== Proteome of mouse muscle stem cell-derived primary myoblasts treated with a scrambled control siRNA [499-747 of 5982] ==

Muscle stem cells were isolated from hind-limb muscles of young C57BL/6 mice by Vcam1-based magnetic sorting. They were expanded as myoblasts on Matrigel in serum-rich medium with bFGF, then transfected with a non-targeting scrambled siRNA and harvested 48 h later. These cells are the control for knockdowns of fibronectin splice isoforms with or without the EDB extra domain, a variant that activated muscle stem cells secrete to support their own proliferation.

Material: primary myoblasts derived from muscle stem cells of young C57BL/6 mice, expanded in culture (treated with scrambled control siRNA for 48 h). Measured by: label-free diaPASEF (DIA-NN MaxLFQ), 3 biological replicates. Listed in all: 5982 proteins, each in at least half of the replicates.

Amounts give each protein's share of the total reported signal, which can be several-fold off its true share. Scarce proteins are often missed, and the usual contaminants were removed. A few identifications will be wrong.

Src substrate cortactin (Cttn): 400 ppm; CTP synthase 1 (Ctps1): 400 ppm; Importin-7 (Ipo7): 400 ppm; Ubiquitin-conjugating enzyme E2 L3 (Ube2l3): 400 ppm; Ran-specific GTPase-activating protein (Ranbp1): 400 ppm; Heterogeneous nuclear ribonucleoprotein D-like (Hnrnpdl): 390 ppm; KH domain-containing, RNA-binding, signal transduction-associated protein 1 (Khdrbs1): 390 ppm; Eukaryotic translation initiation factor 4E (Eif4e): 390 ppm; Coatomer subunit zeta-1 (Copz1): 390 ppm; Lamin-B1 (Lmnb1): 390 ppm; Inosine-5'-monophosphate dehydrogenase 2 (Impdh2): 390 ppm; Ras GTPase-activating-like protein IQGAP1 (Iqgap1): 390 ppm; RAS p21 protein activator 1 (Rasa1): 390 ppm; Serine--tRNA ligase, cytoplasmic (Sars1): 390 ppm; 26S proteasome non-ATPase regulatory subunit 2 (Psmd2): 390 ppm.
Transmembrane emp24 domain-containing protein 9 (Tmed9): 390 ppm; Transmembrane 9 superfamily member 3 (Tm9sf3): 380 ppm; NADP-dependent malic enzyme (Me1): 380 ppm; Eukaryotic translation initiation factor 3 subunit E (Eif3e): 380 ppm; Pre-mRNA-processing factor 19 (Prpf19): 380 ppm; Caldesmon 1 (Cald1): 380 ppm; Sequestosome-1 (Sqstm1): 380 ppm; DnaJ homolog subfamily A member 1 (Dnaja1): 380 ppm; Myosin light chain 4 (Myl4): 380 ppm; Neutral alpha-glucosidase AB (Ganab): 380 ppm; Ras-related protein Rab-1B (Rab1b): 380 ppm; F-actin-capping protein subunit alpha-1 (Capza1): 380 ppm; Proteasome subunit alpha type-2 (Psma2): 380 ppm; RuvB-like 1 (Ruvbl1): 370 ppm; Alpha-actinin-4 (Actn4): 370 ppm.
Mediator of RNA polymerase II transcription subunit 1 (Med1): 370 ppm; Calponin-2 (Cnn2): 370 ppm; Transketolase (Tkt): 370 ppm; THO complex subunit 4 (Alyref/Alyref2): 370 ppm; F-actin-capping protein subunit beta (Capzb): 370 ppm; UDP-glucose 6-dehydrogenase (Ugdh): 370 ppm; Myelin expression factor 2 (Myef2): 370 ppm; 26S proteasome non-ATPase regulatory subunit 12 (Psmd12): 370 ppm; Nuclear migration protein nudC (Nudc): 370 ppm; Small nuclear ribonucleoprotein F (Snrpf): 370 ppm; Eukaryotic peptide chain release factor GTP-binding subunit ERF3A (Gspt1): 370 ppm; Lactoylglutathione lyase (Glo1): 370 ppm; Troponin I, slow skeletal muscle (Tnni1): 370 ppm; Eukaryotic translation initiation factor 2 subunit 2 (Eif2s2): 360 ppm; Ornithine aminotransferase, mitochondrial (Oat): 360 ppm.
Electron transfer flavoprotein subunit beta (Etfb): 360 ppm; Histone H1.3 (H1-3): 360 ppm; Eukaryotic translation initiation factor 3 subunit J-A (Eif3j1/Eif3j2): 360 ppm; RNA-binding protein FXR1 (Fxr1): 360 ppm; Aminoacyl tRNA synthase complex-interacting multifunctional protein 2 (Aimp2): 360 ppm; N-chimaerin (Chn1): 350 ppm; Mitochondrial import receptor subunit TOM22 homolog (Tomm22): 350 ppm; U6 snRNA-associated Sm-like protein LSm5 (Lsm5): 350 ppm; Pyruvate dehydrogenase E1 component subunit beta, mitochondrial (Pdhb): 350 ppm; Vigilin (Hdlbp): 350 ppm; Eukaryotic peptide chain release factor subunit 1 (Etf1): 350 ppm; Tropomyosin beta chain (Tpm2): 350 ppm; Leucine--tRNA ligase, cytoplasmic (Lars1): 350 ppm; Hsc70-interacting protein (St13): 350 ppm; Copper transport protein ATOX1 (Atox1): 350 ppm.
Eukaryotic translation initiation factor 3 subunit M (Eif3m): 350 ppm; Eukaryotic translation initiation factor 3 subunit C (Eif3c): 350 ppm; Bcl-2-associated transcription factor 1 (Bclaf1): 350 ppm; Calpastatin (Cast): 350 ppm; Large ribosomal subunit protein uL15m (Mrpl15): 350 ppm; Splicing factor 3B subunit 3 (Sf3b3): 340 ppm; Glycerol-3-phosphate dehydrogenase, mitochondrial (Gpd2): 340 ppm; Tripeptidyl-peptidase 1 (Tpp1): 340 ppm; Proteasome subunit beta type-3 (Psmb3): 340 ppm; Microtubule-associated protein 1B (Map1b): 340 ppm; Stomatin-like protein 2, mitochondrial (Stoml2): 340 ppm; ATP synthase F(1) complex subunit epsilon, mitochondrial (Atp5f1e): 340 ppm; Ras-related protein Rab-7a (Rab7a): 340 ppm; Myosin regulatory light chain 11 (Myl11): 340 ppm; Electron transfer flavoprotein subunit alpha, mitochondrial (Etfa): 340 ppm.
Eukaryotic translation initiation factor 4 gamma 2 (Eif4g2): 340 ppm; 14-3-3 protein beta/alpha (Ywhab): 340 ppm; N(4)-(beta-N-acetylglucosaminyl)-L-asparaginase (Aga): 330 ppm; Chromobox protein homolog 3 (Cbx3): 330 ppm; 116 kDa U5 small nuclear ribonucleoprotein component (Eftud2): 330 ppm; 26S proteasome non-ATPase regulatory subunit 5 (Psmd5): 330 ppm; Nucleolar and coiled-body phosphoprotein 1 (Nolc1): 330 ppm; 26S proteasome regulatory subunit 8 (Psmc5): 330 ppm; Peptidyl-prolyl cis-trans isomerase FKBP10 (Fkbp10): 330 ppm; Sorting nexin-1 (Snx1): 330 ppm; Spectrin alpha chain, non-erythrocytic 1 (Sptan1): 330 ppm; Alpha-actinin-3 (Actn3): 330 ppm; Proteasome subunit alpha type-3 (Psma3): 330 ppm; Extended synaptotagmin-1 (Esyt1): 330 ppm; SH3 domain-binding glutamic acid-rich-like protein 3 (Sh3bgrl3): 330 ppm.
Trifunctional enzyme subunit alpha, mitochondrial (Hadha): 330 ppm; Glutamine--tRNA ligase (Qars1): 330 ppm; 26S proteasome regulatory subunit 6B (Psmc4): 330 ppm; Nucleolar protein 58 (Nop58): 330 ppm; Monofunctional C1-tetrahydrofolate synthase, mitochondrial (Mthfd1l): 330 ppm; Programmed cell death protein 5 (Pdcd5): 330 ppm; Complement component 1 Q subcomponent-binding protein, mitochondrial (C1qbp): 320 ppm; Structural maintenance of chromosomes flexible hinge domain-containing protein 1 (Smchd1): 320 ppm; Cytochrome c oxidase subunit 6A1, mitochondrial (Cox6a1): 320 ppm; Dihydrolipoyl dehydrogenase, mitochondrial (Dld): 320 ppm; Protein canopy homolog 2 (Cnpy2): 320 ppm; DNA replication licensing factor MCM5 (Mcm5): 320 ppm; Thrombospondin-1 (Thbs1): 320 ppm; Serine/threonine-protein phosphatase 2A 56 kDa regulatory subunit (Ppp2r5d): 320 ppm; ATP synthase F(1) complex subunit delta, mitochondrial (Atp5f1d): 320 ppm.
Nuclear transport factor 2 (Nutf2): 320 ppm; Coatomer subunit alpha (Copa): 320 ppm; Eukaryotic translation initiation factor 3 subunit L (Eif3l): 320 ppm; Acyl-coenzyme A thioesterase 9, mitochondrial (Acot9/Acot10): 320 ppm; Proteasome subunit beta type-6 (Psmb6): 320 ppm; Splicing factor 3B subunit 2 (Sf3b2): 320 ppm; RNA-splicing ligase RtcB homolog (Rtcb): 320 ppm; Bifunctional glutamate/proline--tRNA ligase (Eprs1): 320 ppm; Scaffold protein ILK (Ilk): 320 ppm; Protein DEK (Dek): 320 ppm; ATPase GET3 (Get3): 320 ppm; S-methyl-5'-thioadenosine phosphorylase (Mtap): 310 ppm; Putative RNA-binding protein Luc7-like 2 (Luc7l2): 310 ppm; 26S proteasome regulatory subunit 7 (Psmc2): 310 ppm; Methionine--tRNA ligase, cytoplasmic (Mars1): 310 ppm.
6-phosphogluconolactonase (Pgls): 310 ppm; ATP-dependent RNA helicase DHX15 (Dhx15): 310 ppm; Cytosol aminopeptidase (Lap3): 310 ppm; Delta-1-pyrroline-5-carboxylate synthase (Aldh18a1): 310 ppm; Core histone macro-H2A.1 (Macroh2a1): 310 ppm; Exportin-2 (Cse1l): 310 ppm; Glucosidase 2 subunit beta (Prkcsh): 310 ppm; Catenin delta-1 (Ctnnd1): 310 ppm; Clathrin light chain (Clta): 310 ppm; Protein transport protein Sec23B (Sec23b): 310 ppm; Cyclin-dependent kinase 1 (Cdk1): 310 ppm; T-complex protein 1 subunit zeta-2 (Cct6b): 310 ppm; EH domain-containing protein 4 (Ehd4): 310 ppm; Cytochrome b-c1 complex subunit 1, mitochondrial (Uqcrc1): 300 ppm; S-adenosylmethionine synthase isoform type-2 (Mat2a): 300 ppm.
Acidic leucine-rich nuclear phosphoprotein 32 family member E (Anp32e): 300 ppm; Succinate--CoA ligase [GDP-forming] subunit beta, mitochondrial (Suclg2): 300 ppm; Probable ATP-dependent RNA helicase DDX47 (Ddx47): 300 ppm; Eukaryotic translation initiation factor 1A, X-chromosomal (Eif1ax/Eif1a): 300 ppm; DNA replication licensing factor MCM4 (Mcm4): 300 ppm; GrpE protein homolog 1, mitochondrial (Grpel1): 300 ppm; Importin subunit alpha-1 (Kpna2): 300 ppm; Coatomer subunit beta' (Copb2): 300 ppm; Endoplasmic reticulum-Golgi intermediate compartment protein 1 (Ergic1): 300 ppm; Tripeptidyl-peptidase 2 (Tpp2): 300 ppm; Platelet-activating factor acetylhydrolase IB subunit beta (Pafah1b1): 300 ppm; RNA-binding protein Raly (Raly): 300 ppm; Heat shock protein 105 kDa (Hsph1): 300 ppm; Isocitrate dehydrogenase [NAD] subunit gamma 1, mitochondrial (Idh3g): 300 ppm; Small glutamine-rich tetratricopeptide repeat-containing protein alpha (Sgta): 300 ppm.
Neural cell adhesion molecule 1 (Ncam1): 300 ppm; Thioredoxin-dependent peroxide reductase, mitochondrial (Prdx3): 300 ppm; SAP domain-containing ribonucleoprotein (Sarnp): 300 ppm; 4-trimethylaminobutyraldehyde dehydrogenase (Aldh9a1): 300 ppm; E3 ubiquitin-protein ligase NEDD4 (Nedd4): 300 ppm; Spectrin beta chain, non-erythrocytic 1 (Sptbn1): 300 ppm; Proline-, glutamic acid- and leucine-rich protein 1 (Pelp1): 300 ppm; Large ribosomal subunit protein eL34 (Rpl34): 300 ppm; NADH dehydrogenase [ubiquinone] 1 alpha subcomplex subunit 9, mitochondrial (Ndufa9): 300 ppm; SPARC (Sparc): 300 ppm; Threonine--tRNA ligase 1, cytoplasmic (Tars1): 290 ppm; Succinate--CoA ligase [ADP/GDP-forming] subunit alpha, mitochondrial (Suclg1): 290 ppm; Peroxisomal multifunctional enzyme type 2 (Hsd17b4): 290 ppm; Actin-related protein 2 (Actr2): 290 ppm; PEST proteolytic signal-containing nuclear protein (Pcnp): 290 ppm.
Transformer-2 protein homolog beta (Tra2b): 290 ppm; Transformer-2 protein homolog alpha (Tra2a): 290 ppm; Eukaryotic translation initiation factor 4B (Eif4b): 290 ppm; Peptidyl-prolyl cis-trans isomerase NIMA-interacting 1 (Pin1): 290 ppm; DNA replication licensing factor MCM6 (Mcm6): 290 ppm; Nuclear pore complex protein Nup93 (Nup93): 290 ppm; Stalled ribosome sensor GCN1 (Gcn1): 290 ppm; Pyruvate dehydrogenase E1 component subunit alpha, somatic form, mitochondrial (Pdha1): 290 ppm; Myotrophin (Mtpn): 290 ppm; Asparagine synthetase [glutamine-hydrolyzing] (Asns): 290 ppm; UMP-CMP kinase (Cmpk1): 290 ppm; Phenylalanine--tRNA ligase beta subunit (Farsb): 290 ppm; Very-long-chain 3-oxoacyl-CoA reductase (Hsd17b12): 290 ppm; Ran GTPase-activating protein 1 (Rangap1): 280 ppm; 26S proteasome non-ATPase regulatory subunit 13 (Psmd13): 280 ppm.
RuvB-like 2 (Ruvbl2): 280 ppm; V-type proton ATPase catalytic subunit A (Atp6v1a): 280 ppm; Caprin-1 (Caprin1): 280 ppm; SUMO-activating enzyme subunit 2 (Uba2): 280 ppm; CCHC-type zinc finger nucleic acid binding protein (Cnbp): 280 ppm; Heterogeneous nuclear ribonucleoprotein U-like protein 2 (Hnrnpul2): 280 ppm; Eukaryotic translation initiation factor 3 subunit D (Eif3d): 280 ppm; COP9 signalosome complex subunit 2 (Cops2): 280 ppm; Lon protease homolog, mitochondrial (Lonp1): 280 ppm; Adenylosuccinate synthetase isozyme 2 (Adss2): 280 ppm; Rho guanine nucleotide exchange factor 2 (Arhgef2): 280 ppm; Pinin (Pnn): 280 ppm; Cyclin-dependent kinase 4 (Cdk4): 280 ppm; Dipeptidyl peptidase 9 (Dpp9): 280 ppm; Protein dpy-30 homolog (Dpy30): 280 ppm.
U1 small nuclear ribonucleoprotein 70 kDa (Snrnp70): 280 ppm; N-alpha-acetyltransferase 15, NatA auxiliary subunit (Naa15): 280 ppm; Endoplasmic reticulum metallopeptidase 1 (Ermp1): 280 ppm, detected in 2 of 3; Eukaryotic translation initiation factor 5 (Eif5): 280 ppm; Carbonic anhydrase 3 (Ca3): 280 ppm; Integrin beta-1 (Itgb1): 270 ppm; NADH dehydrogenase [ubiquinone] 1 alpha subcomplex subunit 8 (Ndufa8): 270 ppm; MICOS complex subunit Mic60 (Immt): 270 ppm; Interleukin enhancer-binding factor 3 (Ilf3): 270 ppm; Probable ATP-dependent RNA helicase DDX27 (Ddx27): 270 ppm; Eukaryotic translation initiation factor 3 subunit I (Eif3i): 270 ppm; Dynactin subunit 2 (Dctn2): 270 ppm; Transcriptional regulator protein Pur-beta (Purb): 270 ppm; eIF5-mimic protein 1 (Bzw2): 270 ppm; Signal peptidase complex catalytic subunit SEC11A (Sec11a): 270 ppm.
Chromobox protein homolog 5 (Cbx5): 270 ppm; tRNA-dihydrouridine(47) synthase (Dus3l): 270 ppm; Hsp90 co-chaperone Cdc37 (Cdc37): 270 ppm; Pyrroline-5-carboxylate reductase 2 (Pycr2): 270 ppm; Chloride intracellular channel protein 4 (Clic4): 270 ppm; NADH dehydrogenase [ubiquinone] 1 alpha subcomplex subunit 10, mitochondrial (Ndufa10): 270 ppm; Eukaryotic translation initiation factor 1A (Eif1a): 270 ppm; Fragile X messenger ribonucleoprotein 1 (Fmr1): 270 ppm; 14-3-3 protein eta (Ywhah): 270 ppm; ATPase inhibitor, mitochondrial (Atp5if1): 270 ppm; Elongin-C (Eloc): 270 ppm; Myosin-10 (Myh10): 270 ppm; Thyroid hormone receptor-associated protein 3 (Thrap3): 270 ppm; Thioredoxin domain-containing protein 17 (Txndc17): 270 ppm; Aspartate aminotransferase, cytoplasmic (Got1): 270 ppm.
Serine-threonine kinase receptor-associated protein (Strap): 270 ppm; Peptidyl-prolyl cis-trans isomerase FKBP3 (Fkbp3): 270 ppm; Receptor expression-enhancing protein (Reep5): 270 ppm; Translocon-associated protein subunit alpha (Ssr1): 270 ppm; Murinoglobulin-1 (Mug1): 270 ppm; Ferritin light chain 1 (Ftl1): 270 ppm; Cytochrome b-c1 complex subunit 7 (Uqcrb): 270 ppm; Phospholipase A-2-activating protein (Plaa): 270 ppm; 26S proteasome non-ATPase regulatory subunit 4 (Psmd4): 260 ppm; Leukotriene A-4 hydrolase (Lta4h): 260 ppm; Dynamin-2 (Dnm2): 260 ppm; Leucine-rich PPR motif-containing protein, mitochondrial (Lrpprc): 260 ppm; High mobility group protein B2 (Hmgb2): 260 ppm; Nuclear ubiquitous casein and cyclin-dependent kinase substrate 1 (Nucks1): 260 ppm; WD40 repeat-containing protein SMU1 (Smu1): 260 ppm.
Eukaryotic translation initiation factor 3 subunit H (Eif3h): 260 ppm; Cytochrome b-c1 complex subunit 6, mitochondrial (Uqcrh): 260 ppm; Periodic tryptophan protein 1 homolog (Pwp1): 260 ppm; Alpha-actinin-2 (Actn2): 260 ppm; Translocon-associated protein subunit delta (Ssr4): 260 ppm; Tyrosine--tRNA ligase, cytoplasmic (Yars1): 260 ppm; mRNA turnover protein 4 homolog (Mrto4): 260 ppm; Single-stranded DNA-binding protein (Ssbp1): 260 ppm; 26S proteasome non-ATPase regulatory subunit 1 (Psmd1): 260 ppm.